# PON3 Serum paraoxonase/lactonase 3, Oryctolagus cuniculus

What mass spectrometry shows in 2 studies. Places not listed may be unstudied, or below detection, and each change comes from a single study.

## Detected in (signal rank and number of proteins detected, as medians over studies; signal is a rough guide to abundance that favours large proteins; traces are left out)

liver  no. 58 of 1100 (1 study)
liver (Oryctolagus cuniculus with Rabbit haemorrhagic disease virus)  no. 140 of 1200 (1 study)

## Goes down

serum of New Zealand rabbits depleted of albumin and IgG | 6 weeks after Schistosoma japonicum infection vs before infection | 3.3x (n=3, technical repeats)